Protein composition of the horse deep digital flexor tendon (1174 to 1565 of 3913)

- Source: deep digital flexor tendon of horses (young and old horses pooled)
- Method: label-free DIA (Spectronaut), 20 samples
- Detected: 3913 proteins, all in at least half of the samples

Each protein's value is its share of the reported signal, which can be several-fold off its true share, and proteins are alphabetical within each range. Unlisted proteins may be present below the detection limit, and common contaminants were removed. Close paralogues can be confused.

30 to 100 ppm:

| symbol | name |
| --- | --- |
| A0A3Q2H7D5 | Nudix hydrolase domain-containing protein |
| A0A3Q2IAA5 | Cytochrome c oxidase subunit 6C |
| A0A9L0RWE3 | Copper transport protein ATOX1 |
| A0A9L0T8X5 | Small ribosomal subunit protein uS14 |
| AARS1 | Alanine--tRNA ligase |
| ABCB6 | ATP-binding cassette sub-family B member 6 |
| ABI1 | Abl interactor 1 |
| ABLIM1 | Actin binding LIM protein 1 |
| ABR | Active breakpoint cluster region-related protein |
| ACSL1 | Long-chain-fatty-acid--CoA ligase |
| ACTL6A | Actin like 6A |
| ACY1 | N-acyl-aliphatic-L-amino acid amidohydrolase |
| ADA | Adenosine deaminase |
| ADPRS | ADP-ribosylserine hydrolase |
| ADSS1 | Adenylosuccinate synthetase isozyme 1 |
| ANGPTL2 | Angiopoietin like 2 |
| ANK1 | Ankyrin 1 |
| ANTXR2 | Anthrax toxin receptor |
| AP2M1 | AP-2 complex subunit mu |
| AP2S1 | AP complex subunit sigma |
| APPL1 | Adaptor protein, phosphotyrosine interacting with PH domain and leucine zipper 1 |
| ARB2A | Family with sequence similarity 172 member A |
| ARL1 | ADP-ribosylation factor-like protein 1 |
| ARL2 | ADP-ribosylation factor-like protein 2 |
| ARL6IP6 | ADP ribosylation factor like GTPase 6 interacting protein 6 |
| ARL8A | ADP ribosylation factor like GTPase 8A |
| ARPC1A | Actin related protein 2/3 complex subunit 1A |
| ARPC5 | Actin-related protein 2/3 complex subunit 5 |
| ASL | Argininosuccinate lyase |
| ASRGL1 | Isoaspartyl peptidase/L-asparaginase |
| ATP2A1 | Calcium-transporting ATPase |
| ATP2A2 | Calcium-transporting ATPase |
| ATP2A3 | Calcium-transporting ATPase |
| ATP6V1B2 | Vacuolar proton pump subunit B |
| BAG6 | Large proline-rich protein BAG6 |
| BCAT1 | Branched-chain-amino-acid aminotransferase |
| BCAT2 | Branched-chain-amino-acid aminotransferase |
| BIN1 | Bridging integrator 1 |
| BLMH | Bleomycin hydrolase |
| BLVRA | Biliverdin reductase A |
| BPGM | Phosphoglycerate mutase |
| BPHL | Biphenyl hydrolase like |
| BROX | BRO1 domain-containing protein BROX |
| BTF3L4 | Transcription factor BTF3 |
| BZW1 | Basic leucine zipper and W2 domains 1 |
| C1QB | Adiponectin A |
| C1QBP | Complement component 1 Q subcomponent-binding protein, mitochondrial |
| C1QTNF3 | C1q and TNF related 3 |
| C6 | Complement component C6 |
| C7 | Complement C7 |
| CBFB | Core-binding factor subunit beta |
| CCAR2 | Cell cycle and apoptosis regulator 2 |
| CCT5 | T-complex protein 1 subunit epsilon |
| CCT7 | T-complex protein 1 subunit eta |
| CD163 | CD163 molecule |
| CD248 | CD248 molecule |
| CD63 | Tetraspanin |
| CD93 | CD93 molecule |
| CDC37 | Hsp90 co-chaperone Cdc37 |
| CDS2 | Phosphatidate cytidylyltransferase |
| CFDP1 | Craniofacial development protein 1 |
| CHCHD3 | Coiled-coil-helix-coiled-coil-helix domain containing 3 |
| CHI3L1 | Chitinase-3-like protein 1 |
| CHMP4B | Charged multivesicular body protein 4B |
| CISD1 | CDGSH iron sulfur domain 1 |
| CLK2 | Secretory carrier-associated membrane protein |
| CLTA | Clathrin light chain |
| COLEC12 | Collectin-12 |
| COPB1 | Coatomer subunit beta |
| COPE | Coatomer subunit epsilon |
| COPG1 | Coatomer subunit gamma |
| COPS8 | COP9 signalosome complex subunit 8 |
| COX7A2 | Cytochrome c oxidase subunit 7A2, mitochondrial |
| CPB2 | Carboxypeptidase B2 |
| CPVL | Carboxypeptidase vitellogenic like |
| CPXM2 | Carboxypeptidase X, M14 family member 2 |
| CRYL1 | Crystallin lambda 1 |
| CSRP2 | Cysteine and glycine rich protein 2 |
| CTBP1 | C-terminal binding protein 1 |
| CTNNA1 | Catenin alpha 1 |
| CTNND1 | Catenin delta 1 |
| CTPS2 | CTP synthase |
| CYB5B | Cytochrome b5 type B |
| CYBRD1 | Plasma membrane ascorbate-dependent reductase CYBRD1 |
| CYC1 | Cytochrome c1, heme protein, mitochondrial |
| CYRIB | CYFIP related Rac1 interactor B |
| CZIB | CXXC motif containing zinc binding protein |
| DCTN1 | Dynactin subunit 1 |
| DCTN2 | Dynactin subunit 2 |
| DCTN3 | Dynactin subunit 3 |
| DCTN4 | Dynactin subunit 4 |
| DDX1 | ATP-dependent RNA helicase |
| DDX19A | RNA helicase |
| DDX6 | RNA helicase |
| DEK | DEK proto-onco |
| DNAJB1 | DnaJ heat shock protein family (Hsp40) member B1 |
| DNAJB2 | DnaJ heat shock protein family (Hsp40) member B2 |
| DOCK9 | Dedicator of cytokinesis 9 |
| DPM1 | Dolichol-phosphate mannosyltransferase subunit 1 |
| DPP3 | Dipeptidyl peptidase 3 |
| DR1 | Protein Dr1 |
| DUSP3 | protein-serine/threonine phosphatase |
| DXO | Decapping nuclease |
| EBP | cholestenol Delta-isomerase |
| ECH1 | Enoyl-CoA hydratase 1 |
| EDIL3 | EGF like repeats and discoidin domains 3 |
| EEA1 | Early endosome antigen 1 |
| EFEMP1 | EGF containing fibulin extracellular matrix protein 1 |
| EIF1B | Eukaryotic translation initiation factor 1B |
| EIF2S3B | protein-synthesizing GTPase |
| EIF3I | Eukaryotic translation initiation factor 3 subunit I |
| EIF3J | Eukaryotic translation initiation factor 3 subunit J |
| EIF4B | Eukaryotic translation initiation factor 4B |
| EIF4E | Eukaryotic translation initiation factor 4E |
| EIF4EBP1 | Eukaryotic translation initiation factor 4E binding protein 1 |
| EIF6 | Eukaryotic translation initiation factor 6 |
| ENO2 | phosphopyruvate hydratase |
| ENTPD2 | Ectonucleoside triphosphate diphosphohydrolase 2 |
| EPB41L3 | Erythrocyte membrane protein band 4.1 like 3 |
| ERGIC1 | Endoplasmic reticulum-Golgi intermediate compartment protein |
| ETFB | Electron transfer flavoprotein subunit beta |
| ETHE1 | ETHE1 persulfide dioxygenase |
| EWSR1 | EWS RNA binding protein 1 |
| F11R | Junctional adhesion molecule A |
| F12 | Coagulation factor XII |
| F9 | Coagulation factor IX |
| FAM114A1 | Family with sequence similarity 114 member A1 |
| FARSB | Phenylalanine--tRNA ligase beta subunit |
| FAU | FAU ubiquitin like and ribosomal protein S30 fusion |
| FBL | Fibrillarin |
| FCER1G | High affinity immunoglobulin epsilon receptor subunit gamma |
| FKBP11 | peptidylprolyl isomerase |
| FKBP4 | peptidylprolyl isomerase |
| FKBP7 | peptidylprolyl isomerase |
| FKBP9 | peptidylprolyl isomerase |
| FLOT1 | Flotillin |
| FN3KRP | protein-ribulosamine 3-kinase |
| FNDC1 | Fibronectin type III domain containing 1 |
| FUNDC2 | FUN14 domain-containing protein 2 |
| G3BP1 | G3BP stress granule assembly factor 1 |
| GBE1 | 1,4-alpha-glucan-branching enzyme |
| GCDH | Glutaryl-CoA dehydrogenase, mitochondrial |
| GCSH | Glycine cleavage system H protein |
| GGH | folate gamma-glutamyl hydrolase |
| GLRX3 | Glutaredoxin 3 |
| GMFB | Glia maturation factor |
| GNPDA1 | Glucosamine-6-phosphate isomerase |
| GNPDA2 | Glucosamine-6-phosphate isomerase |
| GNS | N-acetylglucosamine-6-sulfatase |
| GORASP2 | Golgi reassembly stacking protein 2 |
| GPC4 | Glypican 4 |
| GPNMB | Glycoprotein nmb |
| GPX4 | Glutathione peroxidase |
| GRIPAP1 | GRIP1 associated protein 1 |
| GSTA4 | glutathione transferase |
| GYG1 | glycogenin glucosyltransferase |
| HAGH | Hydroxyacylglutathione hydrolase, mitochondrial |
| HARS1 | Histidine--tRNA ligase, cytoplasmic |
| HCFC1 | Host cell factor C1 |
| HGS | Hepatocyte growth factor-regulated tyrosine kinase substrate |
| HHIPL2 | HHIP like 2 |
| HIBADH | 3-hydroxyisobutyrate dehydrogenase |
| HIKESHI | Protein Hikeshi |
| HINT1 | Adenosine 5'-monophosphoramidase HINT1 |
| HINT2 | Histidine triad nucleotide binding protein 2 |
| HNRNPF | Heteroous nuclear ribonucleoprotein F |
| HPCA | Neuron-specific calcium-binding protein hippocalcin |
| IFI30 | IFI30 lysosomal thiol reductase |
| IGFBP7 | Insulin like growth factor binding protein 7 |
| IST1 | IST1 homolog |
| ISYNA1 | Inositol-3-phosphate synthase 1 |
| ITGA3 | Integrin subunit alpha 3 |
| ITGB5 | Integrin beta |
| KARS1 | Lysine--tRNA ligase |
| KIF5B | Kinesin-like protein |
| KTN1 | Kinectin 1 |
| LAMA3 | Laminin subunit alpha 3 |
| LECT2 | Leukocyte cell derived chemotaxin 2 |
| LGALSL | Galectin |
| LIMA1 | LIM domain and actin binding 1 |
| LIN7C | Protein lin-7 homolog C |
| LMAN2 | Lectin, mannose binding 2 |
| LMNB1 | Lamin B1 |
| LNPEP | Leucyl and cystinyl aminopeptidase |
| LNPK | Endoplasmic reticulum junction formation protein lunapark |
| LOC100034005 | Large ribosomal subunit protein uL22 |
| LOC100050355 | Ubiquitin carboxyl-terminal hydrolase |
| LOC100061707 | Ig-like domain-containing protein |
| LOC100065392 | S-methyl-5'-thioadenosine phosphorylase |
| LOC100068447 | Ig-like domain-containing protein |
| LOC100072612 | Purine nucleoside phosphorylase |
| LOC100073089 | Ectonucleotide pyrophosphatase/phosphodiesterase family member 3 |
| LOC100146514 | NADP-dependent oxidoreductase domain-containing protein |
| LOC111767503 | Tumor protein D52 |
| LOC111772161 | Eukaryotic translation initiation factor 2 subunit 2 |
| LOC111772162 | RRM domain-containing protein |
| LRRC57 | Leucine rich repeat containing 57 |
| MAGT1 | Magnesium transporter protein 1 |
| MAMDC4 | MAM domain containing 4 |
| MANF | Mesencephalic astrocyte derived neurotrophic factor |
| MAPK14 | Mitogen-activated protein kinase 14 |
| MAT2B | Methionine adenosyltransferase 2 subunit beta |
| MB | Myoglobin |
| MLH3 | MutL homolog 3 |
| MNDA | Myeloid cell nuclear differentiation antigen |
| MOB1B | MOB kinase activator 1B |
| MRC1 | Mannose receptor C-type 1 |
| MRPL12 | Mitochondrial ribosomal protein L12 |
| MTCH2 | Mitochondrial carrier 2 |
| NAGK | N-acetyl-D-glucosamine kinase |
| NAMPT | Nicotinamide phosphoribosyltransferase |
| NARS1 | Asparagine--tRNA ligase, cytoplasmic |
| NCSTN | Nicastrin |
| NDUFA12 | NADH dehydrogenase [ubiquinone] 1 alpha subcomplex subunit 12 |
| NDUFB10 | NADH dehydrogenase [ubiquinone] 1 beta subcomplex subunit 10 |
| NDUFB11 | NADH dehydrogenase [ubiquinone] 1 beta subcomplex subunit 11, mitochondrial |
| NDUFS2 | NADH dehydrogenase [ubiquinone] iron-sulfur protein 2, mitochondrial |
| NDUFS3 | NADH dehydrogenase [ubiquinone] iron-sulfur protein 3, mitochondrial |
| NDUFS8 | NADH dehydrogenase [ubiquinone] iron-sulfur protein 8, mitochondrial |
| NDUFV1 | NADH dehydrogenase [ubiquinone] flavoprotein 1, mitochondrial |
| NEDD8 | Ubiquitin-like protein NEDD8 |
| NFYB | Nuclear transcription factor Y subunit beta |
| NHLRC2 | NHL repeat containing 2 |
| NIBAN2 | Niban apoptosis regulator 2 |
| NIPSNAP2 | Nipsnap homolog 2 |
| NME3 | Nucleoside diphosphate kinase |
| NONO | Non-POU domain containing octamer binding |
| NQO1 | NAD(P)H dehydrogenase [quinone] 1 |
| NRM | Nurim |
| NSF | Vesicle-fusing ATPase |
| NUCKS1 | Nuclear casein kinase and cyclin dependent kinase substrate 1 |
| NUDC | Nuclear migration protein nudC |
| NUDT9 | Nudix hydrolase 9 |
| NUMA1 | Nuclear mitotic apparatus protein 1 |
| OSTC | Oligosaccharyltransferase complex subunit |
| OXCT1 | 3-oxoacid CoA-transferase |
| PACSIN3 | Protein kinase C and casein kinase substrate in neurons 3 |
| PALM | Paralemmin-1 |
| PALM2AKAP2 | PALM2 and AKAP2 fusion |
| PAPLN | Papilin, proteoglycan like sulfated glycoprotein |
| PBXIP1 | PBX homeobox interacting protein 1 |
| PCNP | PEST proteolytic signal-containing nuclear protein |
| PCP4L1 | Purkinje cell protein 4 like 1 |
| PCYOX1 | Prenylcysteine oxidase 1 |
| PDCD5 | Programmed cell death 5 |
| PDGFRB | Platelet-derived growth factor receptor beta |
| PDGFRL | Platelet-derived growth factor receptor-like protein |
| PDLIM4 | PDZ and LIM domain 4 |
| PDP1 | [Pyruvate dehydrogenase [acetyl-transferring]]-phosphatase 1, mitochondrial |
| PECAM1 | Platelet and endothelial cell adhesion molecule 1 |
| PEF1 | Peflin |
| PFDN6 | Prefoldin subunit 6 |
| PFKP | ATP-dependent 6-phosphofructokinase |
| PFN2 | Profilin |
| PITHD1 | PITH domain containing 1 |
| PITPNB | Phosphatidylinositol transfer protein beta isoform |
| PLD3 | 5'-3' exonuclease PLD3 |
| PLPP3 | Phospholipid phosphatase 3 |
| PLTP | Phospholipid transfer protein |
| PLXNB2 | Plexin B2 |
| POR | NADPH--cytochrome P450 reductase |
| PPA2 | inorganic diphosphatase |
| PPAT | Amidophosphoribosyltransferase |
| PPIL1 | Peptidyl-prolyl cis-trans isomerase |
| PPP1CA | Serine/threonine-protein phosphatase |
| PPP1R12A | Protein phosphatase 1 regulatory subunit |
| PPP1R12B | Protein phosphatase 1 regulatory subunit 12B |
| PPP3CA | Serine/threonine-protein phosphatase |
| PPP3R1 | Protein phosphatase 3 regulatory subunit B, alpha |
| PPT1 | Palmitoyl-protein thioesterase 1 |
| PRDX4 | thioredoxin-dependent peroxiredoxin |
| PRKAA1 | Acetyl-CoA carboxylase kinase |
| PRKACA | cAMP-dependent protein kinase catalytic subunit alpha |
| PRMT1 | type I protein arginine methyltransferase |
| PROS1 | Vitamin K-dependent protein S |
| PRPF38B | Pre-mRNA processing factor 38B |
| PSMA2 | Proteasome subunit alpha type |
| PSMB3 | Proteasome subunit beta |
| PSMB5 | Proteasome subunit beta |
| PSMD12 | Proteasome 26S subunit, non-ATPase 12 |
| PSMD13 | 26S proteasome non-ATPase regulatory subunit 13 |
| PSMD2 | 26S proteasome non-ATPase regulatory subunit 2 |
| PSMD7 | Proteasome 26S subunit, non-ATPase 7 |
| PSMD8 | 26S proteasome non-ATPase regulatory subunit 8 |
| PSME2 | Proteasome activator complex subunit 2 |
| PTPRG | protein-tyrosine-phosphatase |
| PTTG1IP | PTTG1 interacting protein |
| PTX3 | Pentraxin 3 |
| PUF60 | Poly(U)-binding-splicing factor PUF60 |
| PURA | Purine rich element binding protein A |
| PYCR3 | Pyrroline-5-carboxylate reductase |
| Q95182 | Major allergen Equ c 1 |
| RAB10 | Ras-related protein Rab-10 |
| RAB4A | Ras-related protein Rab-4 |
| RAD23A | UV excision repair protein RAD23 |
| RALB | Ras-related protein Ral-B |
| RAP2C | Ras-related protein Rap-2 |
| RARRES2 | Retinoic acid receptor responder protein 2 |
| RARS1 | Arginine--tRNA ligase, cytoplasmic |
| RCN2 | Reticulocalbin 2 |
| RECQL | ATP-dependent DNA helicase |
| RHEB | Beta/gamma crystallin 'Greek key' domain-containing protein |
| RHOG | Ras homolog family member G |
| RNPEP | Arginyl aminopeptidase |
| ROCK2 | Rho-associated protein kinase 2 |
| RPL18A | Ribosomal protein L18a |
| RPL28 | Large ribosomal subunit protein eL28 |
| RPL3 | Large ribosomal subunit protein uL3 |
| RPL36 | 60S ribosomal protein L36 |
| RPL5 | Large ribosomal subunit protein uL18 |
| RPS2 | Small ribosomal subunit protein uS5 |
| RPS23 | Small ribosomal subunit protein uS12 |
| RPS26 | 40S ribosomal protein S26 |
| RPS27L | 40S ribosomal protein S27 |
| SACM1L | Phosphatidylinositol-3-phosphatase SAC1 |
| SAFB2 | Scaffold attachment factor B2 |
| SAR1B | GTP-binding protein SAR1b |
| SCCPDH | Saccharopine dehydrogenase-like oxidoreductase |
| SCP2 | Sterol carrier protein 2 |
| SEC13 | Protein SEC13 homolog |
| SEC22B | SEC22 homolog B, vesicle trafficking protein |
| SEC23A | Protein transport protein SEC23 |
| SEMA3C | Semaphorin-3C |
| SEPTIN8 | Septin-8 |
| SERPINA10 | Serpin family A member 10 |
| SERPINA5 | Serpin family A member 5 |
| SERPINA6 | Corticosteroid-binding globulin |
| SERPINB1 | Leukocyte elastase inhibitor |
| SERPINB5 | Serpin B5 |
| SERPINH1 | Serpin H1 |
| SF1 | Splicing factor 1 |
| SF3A1 | Splicing factor 3a subunit 1 |
| SF3B2 | Splicing factor 3b subunit 2 |
| SFPQ | Splicing factor proline and glutamine rich |
| SLC25A4 | ADP/ATP translocase |
| SLK | non-specific serine/threonine protein kinase |
| SMC3 | Structural maintenance of chromosomes protein |
| SNAP23 | Synaptosomal-associated protein |
| SNCA | Alpha-synuclein |
| SNRNP40 | Small nuclear ribonucleoprotein U5 subunit 40 |
| SNX18 | Sorting nexin |
| SORT1 | Sortilin 1 |
| SPCS2 | Signal peptidase complex subunit 2 |
| SRPRB | Signal recognition particle receptor subunit beta |
| SSRP1 | FACT complex subunit SSRP1 |
| STAT5B | Signal transducer and activator of transcription |
| STK24 | non-specific serine/threonine protein kinase |
| SUCLA2 | Succinate--CoA ligase |
| SUPT16H | FACT complex subunit |
| SURF4 | Surfeit locus protein 4 |
| SYNCRIP | Synaptotagmin binding cytoplasmic RNA interacting protein |
| TAPBP | Tapasin |
| TAX1BP3 | Tax1-binding protein 3 |
| TBCC | Tubulin folding cofactor C |
| TCN2 | Transcobalamin-2 |
| TGM2 | Protein-glutamine gamma-glutamyltransferase 2 |
| THRAP3 | Thyroid hormone receptor associated protein 3 |
| THUMPD1 | THUMP domain containing 1 |
| THYN1 | Thymocyte nuclear protein 1 |
| TJP1 | Tight junction protein 1 |
| TJP2 | Tight junction protein 2 |
| TMBIM1 | Transmembrane BAX inhibitor motif containing 1 |
| TMED10 | Transmembrane emp24 domain-containing protein 10 |
| TMEM33 | Transmembrane protein 33 |
| TMX3 | Thioredoxin related transmembrane protein 3 |
| TMX4 | Thioredoxin related transmembrane protein 4 |
| TNKS1BP1 | Tankyrase 1 binding protein 1 |
| TPT1 | Translationally-controlled tumor protein |
| TRAPPC3 | Trafficking protein particle complex subunit |
| TRIP10 | Thyroid hormone receptor interactor 10 |
| TTC38 | Tetratricopeptide repeat protein 38 |
| TUBB2B | Tubulin beta chain |
| TWF1 | Twinfilin-1 |
| TXNDC12 | Thioredoxin domain-containing protein 12 |
| TXNDC5 | protein disulfide-isomerase |
| TXNRD1 | thioredoxin-disulfide reductase |
| UBE2I | Ubiquitin conjugating enzyme E2 I |
| UBE2K | Ubiquitin conjugating enzyme E2 K |
| UBE2M | Ubiquitin conjugating enzyme E2 M |
| UFD1 | Ubiquitin recognition factor in ER associated degradation 1 |
| UFL1 | E3 UFM1-protein ligase 1 |
| UGGT1 | UDP-glucose glycoprotein glucosyltransferase 1 |
| USP5 | Ubiquitin carboxyl-terminal hydrolase |
| VAMP2 | Vesicle-associated membrane protein 2 |
| VASN | Vasorin |
| VCAM1 | Vascular cell adhesion molecule 1 |
| VWA1 | von Willebrand factor A domain containing 1 |
| XPNPEP1 | X-prolyl aminopeptidase 1 |
| YARS1 | Tyrosine--tRNA ligase |
| YBX1 | Y-box-binding protein 1 |
| YKT6 | YKT6 v-SNARE homolog |
| ZNF207 | Zinc finger protein 207 |